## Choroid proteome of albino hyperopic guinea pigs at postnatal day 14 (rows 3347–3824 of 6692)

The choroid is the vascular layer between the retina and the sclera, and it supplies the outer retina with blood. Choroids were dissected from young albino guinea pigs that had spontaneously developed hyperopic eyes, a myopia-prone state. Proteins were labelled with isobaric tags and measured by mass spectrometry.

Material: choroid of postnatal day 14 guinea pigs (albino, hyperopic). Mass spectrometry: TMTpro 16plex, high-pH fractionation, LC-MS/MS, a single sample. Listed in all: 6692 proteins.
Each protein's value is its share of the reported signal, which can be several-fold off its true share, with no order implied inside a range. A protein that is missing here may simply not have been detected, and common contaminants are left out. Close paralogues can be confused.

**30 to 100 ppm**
A0A286X9D4 (Collagen type XV alpha 1 chain); A0A286XBQ2 (Arginine and glutamate rich 1); A0A286XGG1 (GCS light chain); A0A286XHI2 (COesterase domain-containing protein); A0A286XNY1 (Ig-like domain-containing protein); A0A286Y5N0 (Cytochrome b5 heme-binding domain-containing protein); Abcf2 (Uncharacterized protein); ABI2 (Uncharacterized protein); Abi3 (Abi_HHR domain-containing protein); Abraxas2 (MPN domain-containing protein); ACOT13 (4HBT domain-containing protein); ACSL4 (Acyl-CoA synthetase long chain family member 4); ACSS1 (Acetyl-coenzyme A synthetase); ADIB (Adiponectin B); ADNP (Uncharacterized protein); ADO (Uncharacterized protein); AFMID (Kynurenine formamidase); AKAP8 (Uncharacterized protein); ANO10 (Anoctamin); ANP32E (Uncharacterized protein); AP1S1 (AP complex subunit sigma).
AP3M2 (MHD domain-containing protein); AP3S1 (Clat_adaptor_s domain-containing protein); APBB1IP (Uncharacterized protein); APBB2 (Uncharacterized protein); APOC1 (Uncharacterized protein); Apoo (MICOS complex subunit); ARFGAP1 (Arf-GAP domain-containing protein); ARHGAP24 (Uncharacterized protein); ARHGEF10 (Rho guanine nucleotide exchange factor 10); ARL6IP5 (PRA1 family protein); ASAP2 (Uncharacterized protein); ATG16L1 (WD_REPEATS_REGION domain-containing protein); ATG4B (Cysteine protease); ATP5F1D (ATP-synt_DE_N domain-containing protein); ATP6AP2 (Uncharacterized protein); ATP6V1G1 (V-type proton ATPase subunit G); ATP8A1 (Phospholipid-transporting ATPase); AXL (Uncharacterized protein); Babam1 (Uncharacterized protein); BCAT1 (Branched-chain-amino-acid aminotransferase); BCHE (Carboxylic ester hydrolase).
BCKDHB (Transket_pyr domain-containing protein); BNIP1 (Uncharacterized protein); BNIP2 (CRAL-TRIO domain-containing protein); BOLA1 (Uncharacterized protein); Brcc3 (MPN domain-containing protein); BRD3 (Uncharacterized protein); BRIX1 (BRX1, biogenesis of ribosomes); Btf3 (Transcription factor BTF3); C1QB (Adiponectin A); C5orf51 (RAB7A interacting MON1-CCZ1 complex subunit 1); C9orf64 (Queuosine salvage protein); CA5B (Alpha-carbonic anhydrase domain-containing protein); CAB39L (Uncharacterized protein); CALB1 (Uncharacterized protein); CALCRL (Uncharacterized protein); CALML4 (Uncharacterized protein); CAP11 (Neutrophil cationic antibacterial polypeptide of 11 kDa); CASP10 (Uncharacterized protein); CASTOR1 (Uncharacterized protein); CCDC12 (Uncharacterized protein); Ccdc9 (Uncharacterized protein).
CD302 (C-type lectin domain-containing protein); CD5L (CD5 molecule like); CDC34 (UBIQUITIN_CONJUGAT_2 domain-containing protein); CDH23 (Uncharacterized protein); CDIPT (CDP-diacylglycerol--inositol 3-phosphatidyltransferase); CELF1 (Uncharacterized protein); CEND1 (Uncharacterized protein); CERS2 (Uncharacterized protein); CFAP20 (DUF667 domain-containing protein); CHAD (Uncharacterized protein); CHTOP (FoP_duplication domain-containing protein); CIAO1 (Probable cytosolic iron-sulfur protein assembly protein CIAO1); CLEC11A (C-type lectin domain-containing protein); CLPB (ANK_REP_REGION domain-containing protein); CLPP (ATP-dependent Clp protease proteolytic subunit); CLPTM1L (Uncharacterized protein); CLPX (Uncharacterized protein); Cltrn (Collectrin domain-containing protein); CLUH (Clustered mitochondria protein homolog); CMPK2 (Thymidylate_kin domain-containing protein); CNN1 (Calponin).
CNOT3 (Uncharacterized protein); Col10a1 (C1q domain-containing protein); COMMD1 (COMM domain-containing protein); COMMD10 (COMM domain-containing protein); COMMD3 (COMM domain-containing protein); COMMD6 (COMM domain-containing protein); COPZ1 (Clat_adaptor_s domain-containing protein); COX7A1 (Uncharacterized protein); CPD (Uncharacterized protein); CPE (Uncharacterized protein); Cplx2 (Uncharacterized protein); CPNE8 (Uncharacterized protein); Csnk1a1 (Protein kinase domain-containing protein); CSNK1D (Protein kinase domain-containing protein); CSNK1G3 (Protein kinase domain-containing protein); CTDNEP1 (FCP1 homology domain-containing protein); CUNH17orf49 (BPTF-associated chromatin complex component 1); CXCL14 (SCY domain-containing protein); CYFIP2 (Cytoplasmic FMR1-interacting protein); CYP51A1 (Uncharacterized protein); DBT (Dihydrolipoamide acetyltransferase component of pyruvate dehydrogenase complex).
DCAF11 (WD_REPEATS_REGION domain-containing protein); DCHS1 (Uncharacterized protein); DDX39A (Uncharacterized protein); DDX50 (Uncharacterized protein); DGAT1 (O-acyltransferase); DHTKD1 (Transket_pyr domain-containing protein); DHX30 (Uncharacterized protein); DMAC2L (Uncharacterized protein); DMXL1 (Dmx like 1); DNAJC1 (Uncharacterized protein); DNPH1 (2'-deoxynucleoside 5'-phosphate N-hydrolase 1); DOCK11 (Uncharacterized protein); DPYD (Dihydropyrimidine dehydrogenase); DPYSL4 (Amidohydro-rel domain-containing protein); DR1 (CBFD_NFYB_HMF domain-containing protein); DTNBP1 (Uncharacterized protein); DTX3L (RING-type domain-containing protein); ECE1 (Endothelin-converting enzyme 1); ECHDC2 (Uncharacterized protein); EDNRB (G_PROTEIN_RECEP_F1_2 domain-containing protein); EFNB2 (Ephrin RBD domain-containing protein).
EFS (SH3 domain-containing protein); EIF2B2 (Uncharacterized protein); EIPR1 (WD_REPEATS_REGION domain-containing protein); ELOVL5 (Elongation of very long chain fatty acids protein 5); ELP2 (Uncharacterized protein); ELP3 (Elongator complex protein 3); EMC4 (ER membrane protein complex subunit 4); ENTPD5 (Uncharacterized protein); Epdr1 (Uncharacterized protein); EPHB4 (Uncharacterized protein); EPX (Uncharacterized protein); EXOC3L2 (Uncharacterized protein); F3 (Tissue factor); FAM210B (DUF1279 domain-containing protein); FAM98A (Uncharacterized protein); FAS (Uncharacterized protein); FBXO3 (Uncharacterized protein); FDPS (Uncharacterized protein); FGGY (Uncharacterized protein); FPGT (Fucokinase domain-containing protein); FUCA1 (Alpha-L-fucosidase).
FUT11 (Alpha-(1,3)-fucosyltransferase); FYN (Tyrosine-protein kinase); FZD1 (Uncharacterized protein); GALK2 (Uncharacterized protein); GAMT (Guanidinoacetate N-methyltransferase); GATAD2B (GATA-type domain-containing protein); GATD1 (Uncharacterized protein); GCAT (Aminotran_1_2 domain-containing protein); GET4 (Uncharacterized protein); Ggct (Uncharacterized protein); GGH (Folate gamma-glutamyl hydrolase); GHITM (Uncharacterized protein); GLRX (Glutaredoxin domain-containing protein); Glrx3 (Uncharacterized protein); GMPPA (NTP_transferase domain-containing protein); GMPPB (NTP_transferase domain-containing protein); Gnat2 (Uncharacterized protein); GNPNAT1 (Glucosamine 6-phosphate N-acetyltransferase); GOLM1 (Uncharacterized protein); GOLPH3L (Uncharacterized protein); GON7 (Uncharacterized protein).
GPM6B (Uncharacterized protein); GRHPR (Uncharacterized protein); GSK3B (Protein kinase domain-containing protein); GTF2B (Uncharacterized protein); GTF2F2 (General transcription factor IIF subunit 2); GTF3C2 (WD_REPEATS_REGION domain-containing protein); GTPBP4 (Nucleolar GTP-binding protein 1); GUCY2D (Guanylate cyclase); H0UX17 (BRCT domain-containing protein); H0V8D3 (Immortalization up-regulated protein); H0VBL5 (CUB domain-containing protein); H0VQ88 (Uncharacterized protein); H0VR40 (Cytochrome c heme lyase); H0W3W3 (Lipocln_cytosolic_FA-bd_dom domain-containing protein); H6PD (Uncharacterized protein); HABP2 (Uncharacterized protein); HACE1 (Uncharacterized protein); HACL1 (Uncharacterized protein); HAT1 (Histone acetyltransferase type B catalytic subunit); HIF1AN (JmjC domain-containing protein); HINT1 (Histidine triad nucleotide binding protein 1).
HIST2H2AB (Histone H2A); HMGA1 (Uncharacterized protein); HMOX1 (Uncharacterized protein); Homer3 (WH1 domain-containing protein); HSPB8 (SHSP domain-containing protein); HYAL2 (Hyaluronidase); HYKK (APH domain-containing protein); HYPK (Uncharacterized protein); IDI1 (Nudix hydrolase domain-containing protein); IFIT5 (Uncharacterized protein); IGSF8 (Uncharacterized protein); ILVBL (Uncharacterized protein); IMPG1 (Interphotoreceptor matrix proteoglycan 1); INPP5B (Rho-GAP domain-containing protein); INPP5F (Inositol polyphosphate-5-phosphatase F); INPPL1 (Uncharacterized protein); INTS3 (Integrator complex subunit 3); IRAK4 (Protein kinase domain-containing protein); ISCU (NifU_N domain-containing protein); ITGBL1 (Uncharacterized protein); ITM2B (Integral membrane protein 2B).
ITPA (Inosine triphosphate pyrophosphatase); ITPKB (Kinase); KCNAB2 (Aldo_ket_red domain-containing protein); KDELR1 (ER lumen protein-retaining receptor); KIAA0930 (Uncharacterized protein); KIAA1522 (NHS like 3); KIDINS220 (ANK_REP_REGION domain-containing protein); KIF13A (Kinesin motor domain-containing protein); KIF3A (Kinesin-like protein); KLC2 (TPR_REGION domain-containing protein); LAMTOR1 (Uncharacterized protein); LAMTOR5 (Uncharacterized protein); LEMD3 (MSC domain-containing protein); LHPP (Uncharacterized protein); LIN7A (Protein lin-7 homolog); LIPA (Lipase); LIX1L (Uncharacterized protein); Lmo7 (DUF4757 domain-containing protein); LOC100135519 (Peroxisomal bifunctional enzyme); LOC100713070 (Uncharacterized protein); LOC100713242 (zf-Tim10_DDP domain-containing protein).
LOC100714179 (Interferon-gamma-inducible GTPase IFGGC3 protein); LOC100714792 (Transporter); LOC100717485 (RNAse_Pc domain-containing protein); LOC100722668 (Ubiquitin-like domain-containing protein); LOC100723042 (Lymphocyte antigen 75); LOC100732171 (C-X-C motif chemokine); LOC100732853 (Aldedh domain-containing protein); LOC100733361 (Conserved oligomeric Golgi complex subunit 1); LOC100734633 (MFS domain-containing protein); LOC100735003 (Charged multivesicular body protein 1B); LOC100735413 (Guanine nucleotide-binding protein subunit gamma); LOC101787475 (single-stranded DNA cytosine deaminase); LONP2 (Lon protease homolog 2, peroxisomal); LPCAT1 (Uncharacterized protein); LRRC14 (Uncharacterized protein); LSM8 (U6 snRNA-associated Sm-like protein LSm8); Lsp1 (Uncharacterized protein); MACROD1 (Macro domain-containing protein); MAP3K7 (Mitogen-activated protein kinase kinase kinase 7); Map6 (Uncharacterized protein); Map7d3 (Uncharacterized protein).
MCM4 (DNA helicase); MCRIP1 (Uncharacterized protein); MFAP1 (MFAP1 domain-containing protein); MGST3 (Uncharacterized protein); MIEN1 (Uncharacterized protein); MIER1 (Uncharacterized protein); MINDY1 (MINDY_DUB domain-containing protein); MIOS (zinc_ribbon_16 domain-containing protein); MKRN2 (Uncharacterized protein); MLANA (Uncharacterized protein); MMAB (Corrinoid adenosyltransferase); MPDZ (Uncharacterized protein); MPZ (Ig-like domain-containing protein); MPZL1 (Ig-like domain-containing protein); MRAS (Uncharacterized protein); MRE11 (Double-strand break repair protein); MRPL37 (Uncharacterized protein); MRPS27 (Uncharacterized protein); MRPS9 (Uncharacterized protein); MRTO4 (Ribosome assembly factor mrt4); MSI1 (Uncharacterized protein).
MSRB3 (Peptide-methionine (R)-S-oxide reductase); MTCH1 (Uncharacterized protein); MTFR1L (Uncharacterized protein); MTM1 (Uncharacterized protein); MTMR12 (Myotubularin phosphatase domain-containing protein); MYH1 (Uncharacterized protein); MYOM1 (Uncharacterized protein); NADH2 (NADH-ubiquinone oxidoreductase chain 2); Nat1 (Uncharacterized protein); NCEH1 (Uncharacterized protein); NDC1 (Uncharacterized protein); Ndufv3 (Uncharacterized protein); NECAP2 (DUF1681 domain-containing protein); NECTIN1 (Uncharacterized protein); NELFB (Uncharacterized protein); NEMP1 (Uncharacterized protein); NF2 (FERM domain-containing protein); NFIB (Nuclear factor 1); NFIX (Nuclear factor 1); NGFR (Uncharacterized protein); NIPBL (Nipped-B protein).
NISCH (PX domain-containing protein); NPL (Uncharacterized protein); NRBP1 (Protein kinase domain-containing protein); NSDHL (3Beta_HSD domain-containing protein); NUBP2 (Cytosolic Fe-S cluster assembly factor NUBP2); Nudt4 (Nudix hydrolase domain-containing protein); NUP188 (Uncharacterized protein); NUP58 (Nucleoporin 58); OBSL1 (Obscurin like 1); OCA2 (CitMHS domain-containing protein); OSBPL11 (Oxysterol-binding protein); OSGEP (Probable tRNA N6-adenosine threonylcarbamoyltransferase); OSTM1 (Uncharacterized protein); Paf1 (Uncharacterized protein); PAFAH1B2 (SGNH_hydro domain-containing protein); PAK4 (Non-specific serine/threonine protein kinase); PALD1 (PTPc_motif domain-containing protein); PCDH7 (Uncharacterized protein); PCYOX1L (Prenylcys_lyase domain-containing protein); Pdlim2 (LIM zinc-binding domain-containing protein); PDLIM4 (PDZ and LIM domain 4).
PDPK1 (Protein kinase domain-containing protein); PEAR1 (Uncharacterized protein); PELP1 (Uncharacterized protein); Penk (Uncharacterized protein); Pes1 (Pescadillo homolog); PGAM2 (Phosphoglycerate mutase); Pggt1b (Uncharacterized protein); PGLYRP1 (Peptidoglycan-recognition protein); PHACTR4 (Phosphatase and actin regulator); Phf23 (Uncharacterized protein); PHLDA3 (PH domain-containing protein); PI4KB (Uncharacterized protein); PIGK (GPI-anchor transamidase); PIGN (Phosphatidylinositol glycan anchor biosynthesis class N); PIGS (Uncharacterized protein); PIK3R4 (Phosphoinositide-3-kinase regulatory subunit 4); PIN4 (Peptidyl-prolyl cis-trans isomerase); PITHD1 (PITH domain-containing protein); PLCE1 (Phosphoinositide phospholipase C); PLEKHA7 (PH domain-containing protein); PLP1 (Uncharacterized protein).
PLTP (Uncharacterized protein); PLXNA2 (Sema domain-containing protein); PLXNC1 (Sema domain-containing protein); POLDIP2 (ApaG domain-containing protein); POLR2C (RPOLD domain-containing protein); POLR2E (Uncharacterized protein); PPM1H (PPM-type phosphatase domain-containing protein); PPP1R8 (FHA domain-containing protein); PQBP1 (WW domain-containing protein); Prkab1 (AMPKBI domain-containing protein); PROC (Uncharacterized protein); PRPF38A (PRP38_assoc domain-containing protein); PRRC2A (BAT2_N domain-containing protein); PRUNE1 (DHHA2 domain-containing protein); PSD3 (Uncharacterized protein); PSMB10 (Proteasome subunit beta); PSMF1 (Uncharacterized protein); PTPN9 (Protein tyrosine phosphatase, non-receptor type 9); PTPRJ (Protein tyrosine phosphatase, receptor type J); PTRHD1 (Uncharacterized protein); PUM1 (PUM-HD domain-containing protein).
Pycr2 (Pyrroline-5-carboxylate reductase); Q8SP47 (Major histocompatibility complex class II); Q9Z201 (Fibrinogen A-alpha chain); Qrich1 (DUF3504 domain-containing protein); RAB11FIP5 (Uncharacterized protein); RAB22A (Uncharacterized protein); RAB24 (Uncharacterized protein); RAB29 (Uncharacterized protein); RAB5A (Uncharacterized protein); Rabgef1 (Uncharacterized protein); RAPH1 (Ras association (RalGDS/AF-6) and pleckstrin homology domains 1); RARRES2 (Uncharacterized protein); RBM12B (Uncharacterized protein); RECQL (ATP-dependent DNA helicase); REPS1 (Uncharacterized protein); RFC4 (AAA domain-containing protein); RHOT1 (Mitochondrial Rho GTPase); RINT1 (Uncharacterized protein); Rmdn2 (Uncharacterized protein); Rnaset2 (Ribonuclease T2); RPA2 (RPA_C domain-containing protein).
RPS15 (Uncharacterized protein); RPS6KA1 (Ribosomal protein S6 kinase); RPS6KA4 (Ribosomal protein S6 kinase); RS1 (F5/8 type C domain-containing protein); SARAF (Store-operated calcium entry associated regulatory factor); SCAMP2 (Secretory carrier-associated membrane protein); SCFD2 (Uncharacterized protein); SDF2 (Uncharacterized protein); SDF2L1 (Uncharacterized protein); SDHC (Uncharacterized protein); SDR39U1 (Uncharacterized protein); SEPT10 (Septin-type G domain-containing protein); SERF2 (4F5 domain-containing protein); SERPINE2 (SERPIN domain-containing protein); SETD7 (Histone-lysine N-methyltransferase SETD7); SF3B4 (Uncharacterized protein); SHC1 (Uncharacterized protein); Sigmar1 (Uncharacterized protein); Sirpa (Ig-like domain-containing protein); SLC20A2 (Phosphate transporter); SLC27A4 (Uncharacterized protein).
SLC38A3 (Aa_trans domain-containing protein); SLC6A13 (Transporter); SLC9A1 (Sodium/hydrogen exchanger); SLC9A9 (Sodium/hydrogen exchanger); SMAP1 (Arf-GAP domain-containing protein); SNAP25 (Synaptosomal-associated protein); SNAPIN (SNARE-associated protein Snapin); Snrpg (Small nuclear ribonucleoprotein G); SNX15 (PX domain-containing protein); SP1 (Uncharacterized protein); SPNS1 (MFS domain-containing protein); SREK1 (Splicing regulatory glutamic acid and lysine rich protein 1); SRP9 (Signal recognition particle 9 kDa protein); SRSF11 (Serine and arginine rich splicing factor 11); SRSF5 (Uncharacterized protein); STX18 (Syntaxin-18_N domain-containing protein); STX1B (t-SNARE coiled-coil homology domain-containing protein); STX6 (t-SNARE coiled-coil homology domain-containing protein); SURF1 (SURF1-like protein); SURF4 (Uncharacterized protein); SYN1 (Uncharacterized protein).
SYNJ2BP (PDZ domain-containing protein); TATDN1 (Uncharacterized protein); TAX1BP1 (Tax1 binding protein 1); TBC1D10A (Rab-GAP TBC domain-containing protein); TBC1D13 (Rab-GAP TBC domain-containing protein); TBC1D22A (Rab-GAP TBC domain-containing protein); TBC1D23 (Uncharacterized protein); TBCK (Uncharacterized protein); Tbl1x (Uncharacterized protein); TCF4 (Transcription factor 4); TFEB (BHLH domain-containing protein); TGFBR2 (TGF-beta receptor type-2); Tgoln2 (Uncharacterized protein); TIMM21 (Uncharacterized protein); Tm9sf1 (Transmembrane 9 superfamily member); TM9SF4 (Transmembrane 9 superfamily member); TMED1 (GOLD domain-containing protein); TMEM19 (Uncharacterized protein); TMEM214 (Uncharacterized protein); TMEM254 (Uncharacterized protein); TMOD2 (Uncharacterized protein).
Tmx2 (Thioredoxin domain-containing protein); TNNI2 (Uncharacterized protein); TP53RK (Protein kinase domain-containing protein); TRAPPC11 (Uncharacterized protein); TRIM21 (Uncharacterized protein); TRIP11 (GRIP domain-containing protein); TRIR (Uncharacterized protein); TSN (Uncharacterized protein); TTC7B (Uncharacterized protein); UAP1 (Uncharacterized protein); UBE2R2 (UBIQUITIN_CONJUGAT_2 domain-containing protein); UBQLN2 (Uncharacterized protein); UMPS (OMPdecase domain-containing protein); UNC119 (GMP_PDE_delta domain-containing protein); UPP1 (Uridine phosphorylase); UQCRB (Cytochrome b-c1 complex subunit 7); UROD (Uroporphyrinogen decarboxylase); VASN (Uncharacterized protein); VIP (VIP peptides); VIPAS39 (Vps16_C domain-containing protein); VPS13A (Uncharacterized protein).
Vps33b (Uncharacterized protein); VPS39 (CNH domain-containing protein); VPS51 (Uncharacterized protein); Vti1b (t-SNARE coiled-coil homology domain-containing protein); WDR26 (Uncharacterized protein); WDR33 (WD_REPEATS_REGION domain-containing protein); WDR77 (WD_REPEATS_REGION domain-containing protein); WIPI2 (Uncharacterized protein); WTAP (Uncharacterized protein); XPOT (Exportin-T); YAP1 (Uncharacterized protein); YTHDF2 (YTH N6-methyladenosine RNA binding protein 2); ZCCHC8 (CCHC-type domain-containing protein); ZFPL1 (RING-type domain-containing protein); ZMAT2 (U1-type domain-containing protein); ZNFX1 (Uncharacterized protein).